# SLC37A4 – Solute carrier family 37 member 4 in Sus scrofa

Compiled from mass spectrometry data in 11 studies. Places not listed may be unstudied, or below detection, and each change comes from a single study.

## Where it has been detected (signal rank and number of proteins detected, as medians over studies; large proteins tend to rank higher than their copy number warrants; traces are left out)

- liver: no. 280 of 5600 (1 study)
- kidney: no. 1300 of 3300 (1 study)
- skeletal muscle: no. 1300 of 3000 (1 study)
- fermented sausage (Sus scrofa with Lactococcus lactis): no. 1100 of 1900 (1 study)
- duodenum: no. 1500 of 3500 (1 study)
- jejunum: no. 1700 of 3500 (1 study)
- anterior pituitary cells: no. 2400 of 6400 (1 study)
- pancreas: no. 2500 of 6500 (2 studies, 1800 to 3100)
- stomach fundus: no. 1500 of 2400 (1 study)
- stomach pylorus: no. 1800 of 3000 (1 study)
- ileum: no. 2100 of 3300 (1 study)
- pancreatic ductal organoids: no. 5200 of 8300 (1 study)

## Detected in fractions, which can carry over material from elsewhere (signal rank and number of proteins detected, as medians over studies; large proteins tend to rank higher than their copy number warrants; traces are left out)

- liver, microsomes: no. 100 of 1800 (1 study)

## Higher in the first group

- longissimus dorsi muscle of large-body Lijiang pigs | 6 months vs 0 months old, large-body Lijiang pigs | 10-fold (n=3)
- longissimus dorsi muscle of small-body Lijiang pigs | 6 months vs 0 months old, small-body Lijiang pigs | 10-fold (n=3)